# ZNF136 Zinc finger protein 136, Homo sapiens

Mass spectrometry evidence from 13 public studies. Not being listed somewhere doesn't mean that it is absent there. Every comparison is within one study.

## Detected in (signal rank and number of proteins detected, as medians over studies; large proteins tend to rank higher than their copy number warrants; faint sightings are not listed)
- HEK293 cells | no. 4900 of 11000 (1 study)
- SEM cells | no. 4900 of 8100 (1 study)
- T-ALL cells | no. 5200 of 7500 (1 study)
- MAST109 cells | no. 5700 of 8700 (1 study)
- trophectoderm-like cells | no. 5900 of 8600 (1 study)
- SK-MEL-28 cells | no. 6900 of 11000 (1 study)
- 1321N1 cells | no. 6900 of 11000 (1 study)
- D283 Med cells | no. 6700 of 9600 (1 study)
- Huh7 cells | no. 7600 of 11000 (1 study)
- LS180 cells | no. 7600 of 11000 (1 study)

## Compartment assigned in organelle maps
- nucleus | NCI-H1975 cells, NCI-H2009 cells, NCI-H727 cells

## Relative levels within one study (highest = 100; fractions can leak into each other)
- MOLT-13 cells 100, MOLT-14 cells 88, ALL-SIL cells 86, MHH-CALL-3 cells 83, down to TANOUE cells 28

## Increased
- cultured human cells; covalent PIN1 inhibitor CL41 vs DMSO: 1.7x (n=2)
- cultured human cells; covalent PIN1 inhibitor CL71 vs DMSO: 1.5x (n=2)
- early-stage non-small cell lung cancer tumours; large cell neuroendocrine carcinoma vs adenocarcinoma: 1.4x (n=10)

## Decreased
- human NCI-H660 cells; compound T (48 h) vs DMSO: quantified only in H660 DMSO (n=3)
- human SH-SY5Y neuroblastoma cells; differentiation for 10 days vs undifferentiated, wild type: 1.8x (n=3)

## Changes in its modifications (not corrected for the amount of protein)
- S292 phosphorylation (P52737): human DLD-1 cells; 10% serum (10 min) vs untreated: 19x lower (n=4)